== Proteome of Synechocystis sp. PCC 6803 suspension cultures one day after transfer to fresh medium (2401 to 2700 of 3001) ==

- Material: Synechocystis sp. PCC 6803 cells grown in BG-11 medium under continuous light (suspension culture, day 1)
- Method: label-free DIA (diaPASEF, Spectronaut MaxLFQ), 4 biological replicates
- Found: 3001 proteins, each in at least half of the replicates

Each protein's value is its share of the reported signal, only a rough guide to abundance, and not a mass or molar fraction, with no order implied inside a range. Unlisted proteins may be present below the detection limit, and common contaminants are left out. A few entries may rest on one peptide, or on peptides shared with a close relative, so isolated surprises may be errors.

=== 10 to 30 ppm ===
{"symbol": "alr", "protein": "Alanine racemase"}
{"symbol": "birA", "protein": "Biotin [acetyl-CoA-carboxylase] ligase"}
{"symbol": "cbiA", "protein": "Cobyrinate a,c-diamide synthase"}
{"symbol": "cbiC", "protein": "Cobalt-precorrin-8 methylmutase"}
{"symbol": "cobN", "protein": "CobN protein"}
{"symbol": "hik2", "protein": "Sensor histidine kinase Hik2"}
{"symbol": "hofD", "protein": "Prepilin leader peptidase/N-methyltransferase"}
{"symbol": "kdpD", "protein": "Putative sensor protein KdpD"}
{"symbol": "menC", "protein": "o-succinylbenzoate synthase"}
{"symbol": "menE", "protein": "O-succinylbenzoic acid--CoA ligase"}
{"symbol": "mutL", "protein": "DNA mismatch repair protein MutL"}
{"symbol": "nadD", "protein": "Probable nicotinate-nucleotide adenylyltransferase"}
{"symbol": "pbsA2", "protein": "Heme oxygenase 2"}
{"symbol": "pcrR", "protein": "Regulatory protein PcrR"}
{"symbol": "pgsA", "protein": "CDP-diacylglycerol--glycerol-3-phosphate 3-phosphatidyltransferase"}
{"symbol": "phoA", "protein": "Alkaline phosphatase"}
{"symbol": "priA", "protein": "Replication restart protein PriA"}
{"symbol": "pstA", "protein": "Phosphate transport system permease protein PstA"}
{"symbol": "pstB3", "protein": "Phosphate import ATP-binding protein PstB 3"}
{"symbol": "pstC", "protein": "Phosphate transport system permease protein"}
{"symbol": "recF", "protein": "DNA replication and repair protein RecF"}
{"symbol": "rfbP", "protein": "Galactosyl-1-phosphate transferase"}
{"symbol": "rsmB", "protein": "Probable ribosomal RNA small subunit methyltransferase B"}
{"symbol": "ruvB", "protein": "Holliday junction branch migration complex subunit RuvB"}
{"symbol": "ruvC", "protein": "Crossover junction endodeoxyribonuclease RuvC"}
{"symbol": "sll0024", "protein": "Sll0024 protein"}
{"symbol": "sll0031", "protein": "Sll0031 protein"}
{"symbol": "sll0060", "protein": "Putative transport protein sll0060"}
{"symbol": "sll0174", "protein": "Sll0174 protein"}
{"symbol": "sll0191", "protein": "Uncharacterized PKHD-type hydroxylase sll0191"}
{"symbol": "sll0240", "protein": "ABC transporter"}
{"symbol": "sll0261", "protein": "Potassium channel"}
{"symbol": "sll0265", "protein": "Sll0265 protein"}
{"symbol": "sll0280", "protein": "Sll0280 protein"}
{"symbol": "sll0350", "protein": "Sll0350 protein"}
{"symbol": "sll0398", "protein": "Deoxyguanosinetriphosphate triphosphohydrolase-like protein"}
{"symbol": "sll0405", "protein": "Sll0405 protein"}
{"symbol": "sll0426", "protein": "Sll0426 protein"}
{"symbol": "sll0428", "protein": "Sll0428 protein"}
{"symbol": "sll0488", "protein": "Sll0488 protein"}
{"symbol": "sll0525", "protein": "Sll0525 protein"}
{"symbol": "sll0537", "protein": "Putative ammonium transporter sll0537"}
{"symbol": "sll0543", "protein": "Sll0543 protein"}
{"symbol": "sll0597", "protein": "Sll0597 protein"}
{"symbol": "sll0611", "protein": "Sll0611 protein"}
{"symbol": "sll0688", "protein": "Sll0688 protein"}
{"symbol": "sll0702", "protein": "Sll0702 protein"}
{"symbol": "sll0743", "protein": "Sll0743 protein"}
{"symbol": "sll0779", "protein": "histidine kinase"}
{"symbol": "sll0789", "protein": "OmpR subfamily"}
{"symbol": "sll0839", "protein": "Sll0839 protein"}
{"symbol": "sll0846", "protein": "Sll0846 protein"}
{"symbol": "sll1011", "protein": "Sll1011 protein"}
{"symbol": "sll1155", "protein": "Sll1155 protein"}
{"symbol": "sll1193", "protein": "Sll1193 protein"}
{"symbol": "sll1225", "protein": "Sll1225 protein"}
{"symbol": "sll1232", "protein": "Sll1232 protein"}
{"symbol": "sll1268", "protein": "Sll1268 protein"}
{"symbol": "sll1340", "protein": "Sll1340 protein"}
{"symbol": "sll1344", "protein": "Sll1344 protein"}
{"symbol": "sll1353", "protein": "Circadian input-output histidine kinase CikA"}
{"symbol": "sll1386", "protein": "Sll1386 protein"}
{"symbol": "sll1426", "protein": "Sll1426 protein"}
{"symbol": "sll1442", "protein": "Sll1442 protein"}
{"symbol": "sll1447", "protein": "Sll1447 protein"}
{"symbol": "sll1515", "protein": "Sll1515 protein"}
{"symbol": "sll1544", "protein": "Response regulator like protein"}
{"symbol": "sll1658", "protein": "Sll1658 protein"}
{"symbol": "sll1697", "protein": "Thylakoid-associated protein sll1697"}
{"symbol": "sll1751", "protein": "Sll1751 protein"}
{"symbol": "sll1864", "protein": "Chloride channel protein"}
{"symbol": "sll1882", "protein": "Sll1882 protein"}
{"symbol": "sll1924", "protein": "Sll1924 protein"}
{"symbol": "sll1960", "protein": "Sll1960 protein"}
{"symbol": "sll2015", "protein": "Sll2015 protein"}
{"symbol": "sll5002", "protein": "DUF4177 domain-containing protein"}
{"symbol": "sll6098", "protein": "Sll6098 protein"}
{"symbol": "sll7064", "protein": "TIGR03984 family CRISPR-associated protein"}
{"symbol": "slr0022", "protein": "Slr0022 protein"}
{"symbol": "slr0211", "protein": "Slr0211 protein"}
{"symbol": "slr0232", "protein": "Uncharacterized membrane protein slr0232"}
{"symbol": "slr0263", "protein": "Slr0263 protein"}
{"symbol": "slr0269", "protein": "Uncharacterized protein slr0269"}
{"symbol": "slr0272", "protein": "Uncharacterized protein slr0272"}
{"symbol": "slr0299", "protein": "Slr0299 protein"}
{"symbol": "slr0306", "protein": "Slr0306 protein"}
{"symbol": "slr0324", "protein": "OppC in a binding protein-dependent transport system"}
{"symbol": "slr0421", "protein": "Slr0421 protein"}
{"symbol": "slr0438", "protein": "Slr0438 protein"}
{"symbol": "slr0489", "protein": "Slr0489 protein"}
{"symbol": "slr0491", "protein": "Slr0491 protein"}
{"symbol": "slr0510", "protein": "Slr0510 protein"}
{"symbol": "slr0517", "protein": "Slr0517 protein"}
{"symbol": "slr0521", "protein": "Slr0521 protein"}
{"symbol": "slr0573", "protein": "Slr0573 protein"}
{"symbol": "slr0601", "protein": "Slr0601 protein"}
{"symbol": "slr0612", "protein": "Uncharacterized RNA pseudouridine synthase slr0612"}
{"symbol": "slr0640", "protein": "histidine kinase"}
{"symbol": "slr0751", "protein": "TPR repeat-containing protein slr0751"}
{"symbol": "slr0770", "protein": "Slr0770 protein"}
{"symbol": "slr0820", "protein": "Glucosyltransferase"}
{"symbol": "slr0895", "protein": "Slr0895 protein"}
{"symbol": "slr0964", "protein": "Uncharacterized protein slr0964"}
{"symbol": "slr0967", "protein": "Slr0967 protein"}
{"symbol": "slr0975", "protein": "Slr0975 protein"}
{"symbol": "slr1074", "protein": "Slr1074 protein"}
{"symbol": "slr1079", "protein": "Slr1079 protein"}
{"symbol": "slr1113", "protein": "ABC transporter"}
{"symbol": "slr1117", "protein": "Slr1117 protein"}
{"symbol": "slr1163", "protein": "Slr1163 protein"}
{"symbol": "slr1182", "protein": "Slr1182 protein"}
{"symbol": "slr1209", "protein": "Slr1209 protein"}
{"symbol": "slr1282", "protein": "Transposase"}
{"symbol": "slr1288", "protein": "Slr1288 protein"}
{"symbol": "slr1290", "protein": "Uncharacterized protein slr1290"}
{"symbol": "slr1300", "protein": "Uncharacterized protein slr1300"}
{"symbol": "slr1307", "protein": "Slr1307 protein"}
{"symbol": "slr1400", "protein": "histidine kinase"}
{"symbol": "slr1462", "protein": "Slr1462 protein"}
{"symbol": "slr1544", "protein": "Slr1544 protein"}
{"symbol": "slr1547", "protein": "Slr1547 protein"}
{"symbol": "slr1567", "protein": "Slr1567 protein"}
{"symbol": "slr1599", "protein": "Slr1599 protein"}
{"symbol": "slr1614", "protein": "Slr1614 protein"}
{"symbol": "slr1690", "protein": "Slr1690 protein"}
{"symbol": "slr1705", "protein": "Probable aspartoacylase"}
{"symbol": "slr1736", "protein": "Homogentisate phytyltransferase"}
{"symbol": "slr1805", "protein": "histidine kinase"}
{"symbol": "slr1827", "protein": "Slr1827 protein"}
{"symbol": "slr1871", "protein": "Transcriptional regulator"}
{"symbol": "slr1876", "protein": "Slr1876 protein"}
{"symbol": "slr1929", "protein": "Slr1929 protein"}
{"symbol": "slr1946", "protein": "Slr1946 protein"}
{"symbol": "slr1980", "protein": "Slr1980 protein"}
{"symbol": "slr2030", "protein": "Slr2030 protein"}
{"symbol": "slr2077", "protein": "Slr2077 protein"}
{"symbol": "slr2080", "protein": "Slr2080 protein"}
{"symbol": "slr5016", "protein": "HTH cro/C1-type domain-containing protein"}
{"symbol": "slr5017", "protein": "Slr5017 protein"}
{"symbol": "slr5018", "protein": "Slr5018 protein"}
{"symbol": "slr5024", "protein": "Slr5024 protein"}
{"symbol": "slr5054", "protein": "Slr5054 protein"}
{"symbol": "slr5078", "protein": "Slr5078 protein"}
{"symbol": "slr5110", "protein": "HTH cro/C1-type domain-containing protein"}
{"symbol": "slr5119", "protein": "Slr5119 protein"}
{"symbol": "slr6058", "protein": "Slr6058 protein"}
{"symbol": "slr7010", "protein": "CRISPR-associated helicase Cas3"}
{"symbol": "slr7083", "protein": "Chromosome partition protein Smc"}
{"symbol": "slr8026", "protein": "MarR family transcriptional regulatory protein"}
{"symbol": "sohA", "protein": "HtaR suppressor protein"}
{"symbol": "ssl0312", "protein": "Ssl0312 protein"}
{"symbol": "ssl1300", "protein": "Ssl1300 protein"}
{"symbol": "ssl1326", "protein": "Ssl1326 protein"}
{"symbol": "ssl1792", "protein": "Ssl1792 protein"}
{"symbol": "ssl2069", "protein": "Ssl2069 protein"}
{"symbol": "ssl2420", "protein": "Ssl2420 protein"}
{"symbol": "ssl2971", "protein": "Ssl2971 protein"}
{"symbol": "ssl3177", "protein": "Uncharacterized protein ssl3177"}
{"symbol": "ssl3291", "protein": "Ssl3291 protein"}
{"symbol": "ssl6023", "protein": "Ssl6023 protein"}
{"symbol": "ssr0109", "protein": "Ssr0109 protein"}
{"symbol": "ssr7040", "protein": "Ssr7040 protein"}
{"symbol": "truB", "protein": "tRNA pseudouridine synthase B"}
{"symbol": "uppP", "protein": "Undecaprenyl-diphosphatase"}
{"symbol": "vapC", "protein": "Ribonuclease VapC"}
{"symbol": "vte5", "protein": "Phytol kinase"}
{"symbol": "ycf21", "protein": "Ycf21 gene product"}
{"symbol": "ziaA", "protein": "Zinc exporter"}

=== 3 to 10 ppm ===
{"symbol": "arcC", "protein": "Carbamate kinase"}
{"symbol": "aroQ", "protein": "3-dehydroquinate dehydratase"}
{"symbol": "bhy", "protein": "B-carotene hydroxylase"}
{"symbol": "cas1", "protein": "CRISPR-associated endonuclease Cas1"}
{"symbol": "cas2-1", "protein": "CRISPR-associated endoribonuclease Cas2 1"}
{"symbol": "cbiM", "protein": "CbiM protein"}
{"symbol": "clpS", "protein": "ATP-dependent Clp protease adapter protein ClpS"}
{"symbol": "dpm1", "protein": "Dolichol-phosphate mannosyltransferase"}
{"symbol": "entC", "protein": "isochorismate synthase"}
{"symbol": "hemW", "protein": "Heme chaperone HemW"}
{"symbol": "hik34", "protein": "Sensor histidine kinase Hik34"}
{"symbol": "hrcA", "protein": "Heat-inducible transcription repressor HrcA"}
{"symbol": "lnt", "protein": "Apolipoprotein N-acyltransferase"}
{"symbol": "merA", "protein": "Mercuric reductase"}
{"symbol": "nhaS4", "protein": "Na(+)/H(+) antiporter NhaS4"}
{"symbol": "norA", "protein": "Quinolene resistance protein NorA"}
{"symbol": "ntcB", "protein": "Probable nitrogen assimilation transcriptional activator"}
{"symbol": "purS", "protein": "Phosphoribosylformylglycinamidine synthase subunit PurS"}
{"symbol": "rcp1", "protein": "Response regulator Rcp1"}
{"symbol": "rnhB", "protein": "Ribonuclease HII"}
{"symbol": "sll0082", "protein": "Sll0082 protein"}
{"symbol": "sll0167", "protein": "Sll0167 protein"}
{"symbol": "sll0168", "protein": "Sll0168 protein"}
{"symbol": "sll0225", "protein": "Sll0225 protein"}
{"symbol": "sll0264", "protein": "Sll0264 protein"}
{"symbol": "sll0268", "protein": "Sll0268 protein"}
{"symbol": "sll0355", "protein": "Uncharacterized transporter sll0355"}
{"symbol": "sll0364", "protein": "Sll0364 protein"}
{"symbol": "sll0372", "protein": "Sll0372 protein"}
{"symbol": "sll0419", "protein": "Sll0419 protein"}
{"symbol": "sll0448", "protein": "Sll0448 protein"}
{"symbol": "sll0462", "protein": "Sll0462 protein"}
{"symbol": "sll0479", "protein": "Sll0479 protein"}
{"symbol": "sll0481", "protein": "Uncharacterized protein sll0481"}
{"symbol": "sll0503", "protein": "Sll0503 protein"}
{"symbol": "sll0670", "protein": "Sll0670 protein"}
{"symbol": "sll0732", "protein": "Sll0732 protein"}
{"symbol": "sll0733", "protein": "Sll0733 protein"}
{"symbol": "sll0832", "protein": "Sll0832 protein"}
{"symbol": "sll0983", "protein": "Sll0983 protein"}
{"symbol": "sll0992", "protein": "S-formylglutathione hydrolase"}
{"symbol": "sll1006", "protein": "Sll1006 protein"}
{"symbol": "sll1024", "protein": "Voltage-dependent anion channel-forming protein sll1024"}
{"symbol": "sll1040", "protein": "Sll1040 protein"}
{"symbol": "sll1068", "protein": "Sll1068 protein"}
{"symbol": "sll1119", "protein": "Uncharacterized protein sll1119"}
{"symbol": "sll1267", "protein": "Sll1267 protein"}
{"symbol": "sll1359", "protein": "Sll1359 protein"}
{"symbol": "sll1547", "protein": "Putative pre-16S rRNA nuclease"}
{"symbol": "sll1681", "protein": "Sll1681 protein"}
{"symbol": "sll1715", "protein": "23S rRNA-specific endonuclease VapC20"}
{"symbol": "sll1723", "protein": "Sll1723 protein"}
{"symbol": "sll1738", "protein": "Sll1738 protein"}
{"symbol": "sll1765", "protein": "Sll1765 protein"}
{"symbol": "sll1853", "protein": "Sll1853 protein"}
{"symbol": "sll1858", "protein": "Sll1858 protein"}
{"symbol": "sll1898", "protein": "Sll1898 protein"}
{"symbol": "sll5026", "protein": "Sll5026 protein"}
{"symbol": "sll5043", "protein": "Sll5043 protein"}
{"symbol": "sll5046", "protein": "Sulfotransferase"}
{"symbol": "sll5049", "protein": "Sll5049 protein"}
{"symbol": "sll5061", "protein": "Sll5061 protein"}
{"symbol": "sll5084", "protein": "Sll5084 protein"}
{"symbol": "sll5089", "protein": "Uncharacterized protein"}
{"symbol": "sll7067", "protein": "Cas10/Cmr2 second palm domain-containing protein"}
{"symbol": "sll8006", "protein": "Type I restriction-modification system S subunit"}
{"symbol": "sll8048", "protein": "Sll8048 protein"}
{"symbol": "slr0095", "protein": "O-methyltransferase"}
{"symbol": "slr0195", "protein": "Slr0195 protein"}
{"symbol": "slr0214", "protein": "Cytosine-specific methyltransferase"}
{"symbol": "slr0273", "protein": "Uncharacterized protein slr0273"}
{"symbol": "slr0285", "protein": "Slr0285 protein"}
{"symbol": "slr0286", "protein": "Slr0286 protein"}
{"symbol": "slr0337", "protein": "Slr0337 protein"}
{"symbol": "slr0509", "protein": "Alkaline phosphatase like protein"}
{"symbol": "slr0533", "protein": "histidine kinase"}
{"symbol": "slr0579", "protein": "Slr0579 protein"}
{"symbol": "slr0610", "protein": "Slr0610 protein"}
{"symbol": "slr0655", "protein": "Slr0655 protein"}
{"symbol": "slr0668", "protein": "Slr0668 protein"}
{"symbol": "slr0787", "protein": "Bifunctional NMN adenylyltransferase/Nudix hydrolase"}
{"symbol": "slr0797", "protein": "Cation-transporting ATPase E1-E2 ATPase"}
{"symbol": "slr0813", "protein": "Ceramide glucosyltransferase"}
{"symbol": "slr0871", "protein": "Slr0871 protein"}
{"symbol": "slr0881", "protein": "Slr0881 protein"}
{"symbol": "slr0888", "protein": "Slr0888 protein"}
{"symbol": "slr0920", "protein": "Slr0920 protein"}
{"symbol": "slr0980", "protein": "Slr0980 protein"}
{"symbol": "slr1023", "protein": "Slr1023 protein"}
{"symbol": "slr1037", "protein": "CheY subfamily"}
{"symbol": "slr1083", "protein": "Slr1083 protein"}
{"symbol": "slr1084", "protein": "Slr1084 protein"}
{"symbol": "slr1107", "protein": "Slr1107 protein"}
{"symbol": "slr1115", "protein": "Slr1115 protein"}
{"symbol": "slr1187", "protein": "Slr1187 protein"}
{"symbol": "slr1241", "protein": "Slr1241 protein"}
{"symbol": "slr1262", "protein": "Probable membrane transporter protein"}
{"symbol": "slr1357", "protein": "Transposase"}
{"symbol": "slr1493", "protein": "Slr1493 protein"}
{"symbol": "slr1530", "protein": "Segregation and condensation protein A"}
{"symbol": "slr1593", "protein": "Slr1593 protein"}
{"symbol": "slr1611", "protein": "Slr1611 protein"}
{"symbol": "slr1708", "protein": "Lysostaphin"}
{"symbol": "slr1738", "protein": "Slr1738 protein"}
{"symbol": "slr1747", "protein": "Slr1747 protein"}
{"symbol": "slr1862", "protein": "Slr1862 protein"}
{"symbol": "slr1863", "protein": "Slr1863 protein"}
{"symbol": "slr1866", "protein": "Slr1866 protein"}
{"symbol": "slr1902", "protein": "Transposase"}
{"symbol": "slr1912", "protein": "Anti-sigma factor antagonist"}
{"symbol": "slr1917", "protein": "Slr1917 protein"}
{"symbol": "slr1928", "protein": "Slr1928 protein"}
{"symbol": "slr1956", "protein": "Slr1956 protein"}
{"symbol": "slr2044", "protein": "ABC transporter"}
{"symbol": "slr2111", "protein": "Slr2111 protein"}
{"symbol": "slr2128", "protein": "Slr2128 protein"}
{"symbol": "slr5082", "protein": "Slr5082 protein"}
{"symbol": "slr5087", "protein": "Slr5087 protein"}
{"symbol": "slr5116", "protein": "Slr5116 protein"}
{"symbol": "slr6107", "protein": "Slr6107 protein"}
{"symbol": "slr7023", "protein": "Slr7023 protein"}
{"symbol": "slr7025", "protein": "Slr7025 protein"}
{"symbol": "slr7037", "protein": "Slr7037 protein"}
{"symbol": "slr7041", "protein": "Slr7041 protein"}
{"symbol": "slr7059", "protein": "Slr7059 protein"}
{"symbol": "ssl0738", "protein": "UPF0150 protein ssl0738"}
{"symbol": "ssl1807", "protein": "Ssl1807 protein"}
{"symbol": "ssl8028", "protein": "Ssl8028 protein"}
{"symbol": "ssr2062", "protein": "Ssr2062 protein"}
{"symbol": "trhO", "protein": "tRNA uridine(34) hydroxylase"}
{"symbol": "yefM", "protein": "Antitoxin YefM"}
{"symbol": "yoeB", "protein": "Toxin YoeB"}